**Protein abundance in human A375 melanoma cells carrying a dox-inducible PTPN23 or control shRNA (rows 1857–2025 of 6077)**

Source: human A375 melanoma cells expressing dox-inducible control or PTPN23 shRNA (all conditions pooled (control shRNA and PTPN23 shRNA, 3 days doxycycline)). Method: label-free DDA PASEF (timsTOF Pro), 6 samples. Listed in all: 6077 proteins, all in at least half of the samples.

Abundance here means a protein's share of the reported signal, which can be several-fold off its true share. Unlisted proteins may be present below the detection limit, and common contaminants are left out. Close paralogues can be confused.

| symbol | accession | description | amount (ppm) |
| --- | --- | --- | --- |
| CLPB | Q9H078 | Mitochondrial disaggregase | 72 |
| KRI1 | Q8N9T8 | Protein KRI1 homolog | 72 |
| H1-0 | P07305 | Histone H1.0 | 72 |
| ANLN | Q9NQW6 | Anillin | 72 |
| RAB21 | Q9UL25 | Ras-related protein Rab-21 | 72 |
| CIT | O14578 | Citron Rho-interacting kinase | 71 |
| UBE2Z | Q9H832 | Ubiquitin-conjugating enzyme E2 Z | 71 |
| CASP3 | P42574 | Caspase-3 | 71 |
| SDHA | P31040 | Succinate dehydrogenase [ubiquinone] flavoprotein subunit, mitochondrial | 71 |
| STK4 | Q13043 | Serine/threonine-protein kinase 4 | 71 |
| LPCAT2 | Q7L5N7 | Lysophosphatidylcholine acyltransferase 2 | 71 |
| PHC2 | Q8IXK0 | Polyhomeotic-like protein 2 | 71 |
| UACA | Q9BZF9 | Uveal autoantigen with coiled-coil domains and ankyrin repeats | 71 |
| WASF2 | Q9Y6W5 | Actin-binding protein WASF2 | 71 |
| ABR | Q12979 | Active breakpoint cluster region-related protein | 71 |
| PHAX | Q9H814 | Phosphorylated adapter RNA export protein | 71 |
| UFM1 | P61960 | Ubiquitin-fold modifier 1 | 71 |
| HMOX2 | P30519 | Heme oxygenase 2 | 71 |
| WDR77 | Q9BQA1 | Methylosome protein WDR77 | 71 |
| CERT1 | Q9Y5P4 | Ceramide transfer protein | 71 |
| RABGGTB | P53611 | Geranylgeranyl transferase type-2 subunit beta | 71 |
| ESD | P10768 | S-formylglutathione hydrolase | 71 |
| TXNDC12 | O95881 | Thioredoxin domain-containing protein 12 | 71 |
| ARPC5L | Q9BPX5 | Actin-related protein 2/3 complex subunit 5-like protein | 71 |
| TELO2 | Q9Y4R8 | Telomere length regulation protein TEL2 homolog | 71 |
| PDXK | O00764 | Pyridoxal kinase | 71 |
| TMEM59 | Q9BXS4 | Transmembrane protein 59 | 71 |
| TMCO1 | Q9UM00 | Calcium load-activated calcium channel | 71 |
| EED | O75530 | Polycomb protein EED | 71 |
| REEP5 | Q00765 | Receptor expression-enhancing protein 5 | 70 |
| RBM22 | Q9NW64 | Pre-mRNA-splicing factor RBM22 | 70 |
| RAD21 | O60216 | Double-strand-break repair protein rad21 homolog | 70 |
| DHX16 | O60231 | Pre-mRNA-splicing factor ATP-dependent RNA helicase DHX16 | 70 |
| SLC4A1AP | Q9BWU0 | Kanadaptin | 70 |
| TP53BP1 | Q12888 | TP53-binding protein 1 | 70 |
| EBP | Q15125 | 3-beta-hydroxysteroid-Delta(8),Delta(7)-isomerase | 70 |
| P4HA1 | P13674 | Prolyl 4-hydroxylase subunit alpha-1 | 70 |
| KLC2 | Q9H0B6 | Kinesin light chain 2 | 70 |
| HLA-DRB1 | P01911 | HLA class II histocompatibility antigen, DRB1 beta chain | 70 |
| EML4 | Q9HC35 | Echinoderm microtubule-associated protein-like 4 | 70 |
| FTL | P02792 | Ferritin light chain | 70 |
| TNS3 | Q68CZ2 | Tensin-3 | 69 |
| HNRNPH2 | P55795 | Heterogeneous nuclear ribonucleoprotein H2 | 69 |
| NSUN5 | Q96P11 | 28S rRNA (cytosine-C(5))-methyltransferase | 69 |
| POLR2E | P19388 | DNA-directed RNA polymerases I, II, and III subunit RPABC1 | 69 |
| PI4KB | Q9UBF8 | Phosphatidylinositol 4-kinase beta | 69 |
| SEC24A | O95486 | Protein transport protein Sec24A | 69 |
| PLCG1 | P19174 | 1-phosphatidylinositol 4,5-bisphosphate phosphodiesterase gamma-1 | 69 |
| PRR12 | Q9ULL5 | Proline-rich protein 12 | 69 |
| MAD2L1 | Q13257 | Mitotic spindle assembly checkpoint protein MAD2A | 69 |
| UBE3A | Q05086 | Ubiquitin-protein ligase E3A | 69 |
| DNAJC9 | Q8WXX5 | DnaJ homolog subfamily C member 9 | 69 |
| DDX20 | Q9UHI6 | Probable ATP-dependent RNA helicase DDX20 | 69 |
| CHMP2A | O43633 | Charged multivesicular body protein 2a | 69 |
| ATP1B1 | P05026 | Sodium/potassium-transporting ATPase subunit beta-1 | 69 |
| NELFCD | Q8IXH7 | Negative elongation factor C/D | 69 |
| LAMTOR1 | Q6IAA8 | Ragulator complex protein LAMTOR1 | 69 |
| NRAS | P01111 | GTPase NRas | 69 |
| UBE2O | Q9C0C9 | (E3-independent) E2 ubiquitin-conjugating enzyme | 69 |
| WASHC5 | Q12768 | WASH complex subunit 5 | 68 |
| SUCLA2 | Q9P2R7 | Succinate--CoA ligase [ADP-forming] subunit beta, mitochondrial | 68 |
| HINT2 | Q9BX68 | Adenosine 5'-monophosphoramidase HINT2 | 68 |
| DCTN3 | O75935 | Dynactin subunit 3 | 68 |
| BIRC6 | Q9NR09 | Dual E2 ubiquitin-conjugating enzyme/E3 ubiquitin-protein ligase BIRC6 | 68 |
| RHOT2 | Q8IXI1 | Mitochondrial Rho GTPase 2 | 68 |
| BOD1L1 | Q8NFC6 | Biorientation of chromosomes in cell division protein 1-like 1 | 68 |
| THTPA | Q9BU02 | Thiamine-triphosphatase | 68 |
| TMX3 | Q96JJ7 | Protein disulfide-isomerase TMX3 | 68 |
| ARL6IP5 | O75915 | PRA1 family protein 3 | 68 |
| PGRMC2 | O15173 | Membrane-associated progesterone receptor component 2 | 68 |
| NAGK | Q9UJ70 | N-acetyl-D-glucosamine kinase | 68 |
| NOSIP | Q9Y314 | Nitric oxide synthase-interacting protein | 68 |
| SF3B4 | Q15427 | Splicing factor 3B subunit 4 | 68 |
| NDRG1 | Q92597 | Protein NDRG1 | 68 |
| SERPINB1 | P30740 | Leukocyte elastase inhibitor | 68 |
| COMMD4 | Q9H0A8 | COMM domain-containing protein 4 | 68 |
| NAA25 | Q14CX7 | N-alpha-acetyltransferase 25, NatB auxiliary subunit | 68 |
| CHUK | O15111 | Inhibitor of nuclear factor kappa-B kinase subunit alpha | 68 |
| MIA3 | Q5JRA6 | Transport and Golgi organization protein 1 homolog | 68 |
| PURA | Q00577 | Transcriptional activator protein Pur-alpha | 68 |
| CTSB | P07858 | Cathepsin B | 68 |
| COMMD2 | Q86X83 | COMM domain-containing protein 2 | 68 |
| HAUS6 | Q7Z4H7 | HAUS augmin-like complex subunit 6 | 68 |
| ANAPC7 | Q9UJX3 | Anaphase-promoting complex subunit 7 | 68 |
| SLC16A1 | P53985 | Monocarboxylate transporter 1 | 68 |
| LUZP1 | Q86V48 | Leucine zipper protein 1 | 68 |
| IFITM3 | Q01628 | Interferon-induced transmembrane protein 3 | 68 |
| CCDC93 | Q567U6 | Coiled-coil domain-containing protein 93 | 68 |
| DUS3L | Q96G46 | tRNA-dihydrouridine(47) synthase [NAD(P)(+)]-like | 67 |
| SUMF2 | Q8NBJ7 | Inactive C-alpha-formylglycine-generating enzyme 2 | 67 |
| SACS | Q9NZJ4 | Sacsin | 67 |
| FKBP2 | P26885 | Peptidyl-prolyl cis-trans isomerase FKBP2 | 67 |
| COPS5 | Q92905 | COP9 signalosome complex subunit 5 | 67 |
| CAB39 | Q9Y376 | Calcium-binding protein 39 | 67 |
| SCAF8 | Q9UPN6 | SR-related and CTD-associated factor 8 | 67 |
| RPAP3 | Q9H6T3 | RNA polymerase II-associated protein 3 | 67 |
| ADD1 | P35611 | Alpha-adducin | 67 |
| ARFGAP2 | Q8N6H7 | ADP-ribosylation factor GTPase-activating protein 2 | 67 |
| UTP15 | Q8TED0 | U3 small nucleolar RNA-associated protein 15 homolog | 67 |
| OGFR | Q9NZT2 | Opioid growth factor receptor | 67 |
| PDLIM4 | P50479 | PDZ and LIM domain protein 4 | 67 |
| DHX8 | Q14562 | ATP-dependent RNA helicase DHX8 | 67 |
| TK1 | P04183 | Thymidine kinase, cytosolic | 67 |
| MCFD2 | Q8NI22 | Multiple coagulation factor deficiency protein 2 | 66 |
| KIF2C | Q99661 | Kinesin-like protein KIF2C | 66 |
| NEDD8 | Q15843 | Ubiquitin-like protein NEDD8 | 66 |
| UGDH | O60701 | UDP-glucose 6-dehydrogenase | 66 |
| GRIPAP1 | Q4V328 | GRIP1-associated protein 1 | 66 |
| MRPL3 | P09001 | Large ribosomal subunit protein uL3m | 66 |
| ARHGAP18 | Q8N392 | Rho GTPase-activating protein 18 | 66 |
| ALPG | P10696 | Alkaline phosphatase, germ cell type | 66 |
| CWF19L1 | Q69YN2 | CWF19-like protein 1 | 66 |
| QKI | Q96PU8 | KH domain-containing RNA-binding protein QKI | 66 |
| DNAJC2 | Q99543 | DnaJ homolog subfamily C member 2 | 66 |
| THOC1 | Q96FV9 | THO complex subunit 1 | 66 |
| IRF2BP2 | Q7Z5L9 | Interferon regulatory factor 2-binding protein 2 | 66 |
| URM1 | Q9BTM9 | Ubiquitin-related modifier 1 | 66 |
| GYG1 | P46976 | Glycogenin-1 | 66 |
| PRKAG1 | P54619 | 5'-AMP-activated protein kinase subunit gamma-1 | 65 |
| UBE2C | O00762 | Ubiquitin-conjugating enzyme E2 C | 65 |
| GTPBP1 | O00178 | GTP-binding protein 1 | 65 |
| MAP2K1 | Q02750 | Dual specificity mitogen-activated protein kinase kinase 1 | 65 |
| RPRD2 | Q5VT52 | Regulation of nuclear pre-mRNA domain-containing protein 2 | 65 |
| ARFGEF2 | Q9Y6D5 | Brefeldin A-inhibited guanine nucleotide-exchange protein 2 | 65 |
| PYCR3 | Q53H96 | Pyrroline-5-carboxylate reductase 3 | 65 |
| UFC1 | Q9Y3C8 | Ubiquitin-fold modifier-conjugating enzyme 1 | 65 |
| CPSF1 | Q10570 | Cleavage and polyadenylation specificity factor subunit 1 | 65 |
| UFD1 | Q92890 | Ubiquitin recognition factor in ER-associated degradation protein 1 | 65 |
| HLA-C | P10321 | HLA class I histocompatibility antigen, C alpha chain | 65 |
| SEC13 | P55735 | Protein SEC13 homolog | 65 |
| DGKA | P23743 | Diacylglycerol kinase alpha | 65 |
| SEC62 | Q99442 | Translocation protein SEC62 | 65 |
| MRPS2 | Q9Y399 | Small ribosomal subunit protein uS2m | 65 |
| SNX6 | Q9UNH7 | Sorting nexin-6 | 65 |
| DYNLL1 | P63167 | Dynein light chain 1, cytoplasmic | 65 |
| EXOSC6 | Q5RKV6 | Exosome complex component MTR3 | 64 |
| ERCC6L | Q2NKX8 | DNA excision repair protein ERCC-6-like | 64 |
| ARPC1A | Q92747 | Actin-related protein 2/3 complex subunit 1A | 64 |
| TRNT1 | Q96Q11 | CCA tRNA nucleotidyltransferase 1, mitochondrial | 64 |
| PRMT3 | O60678 | Protein arginine N-methyltransferase 3 | 64 |
| UBE3C | Q15386 | Ubiquitin-protein ligase E3C | 64 |
| DRG1 | Q9Y295 | Developmentally-regulated GTP-binding protein 1 | 64 |
| GHITM | Q9H3K2 | Growth hormone-inducible transmembrane protein | 64 |
| PPP1R14B | Q96C90 | Protein phosphatase 1 regulatory subunit 14B | 64 |
| CTR9 | Q6PD62 | RNA polymerase-associated protein CTR9 homolog | 64 |
| LAMP2 | P13473 | Lysosome-associated membrane glycoprotein 2 | 64 |
| EXOSC3 | Q9NQT5 | Exosome complex component RRP40 | 64 |
| ARHGEF7 | Q14155 | Rho guanine nucleotide exchange factor 7 | 64 |
| HMGB3 | O15347 | High mobility group protein B3 | 64 |
| DHX37 | Q8IY37 | Probable ATP-dependent RNA helicase DHX37 | 63 |
| EXOSC2 | Q13868 | Exosome complex component RRP4 | 63 |
| DYNC1I2 | Q13409 | Cytoplasmic dynein 1 intermediate chain 2 | 63 |
| ALDH2 | P05091 | Aldehyde dehydrogenase, mitochondrial | 63 |
| CORO1A | P31146 | Coronin-1A | 63 |
| ATP2B4 | P23634 | Plasma membrane calcium-transporting ATPase 4 | 63 |
| POLR2H | P52434 | DNA-directed RNA polymerases I, II, and III subunit RPABC3 | 63 |
| PMVK | Q15126 | Phosphomevalonate kinase | 63 |
| DHODH | Q02127 | Dihydroorotate dehydrogenase (quinone), mitochondrial | 63 |
| CLPTM1 | O96005 | Putative lipid scramblase CLPTM1 | 63 |
| ATM | Q13315 | Serine-protein kinase ATM | 63 |
| TBC1D13 | Q9NVG8 | TBC1 domain family member 13 | 63 |
| CELF1 | Q92879 | CUGBP Elav-like family member 1 | 63 |
| COX6B1 | P14854 | Cytochrome c oxidase subunit 6B1 | 63 |
| WDR5 | P61964 | WD repeat-containing protein 5 | 63 |
| RELA | Q04206 | Transcription factor p65 | 63 |
| DNAJC3 | Q13217 | DnaJ homolog subfamily C member 3 | 63 |
| RFC3 | P40938 | Replication factor C subunit 3 | 63 |
| MEAK7 | Q6P9B6 | MTOR-associated protein MEAK7 | 63 |
| VIRMA | Q69YN4 | Protein virilizer homolog | 63 |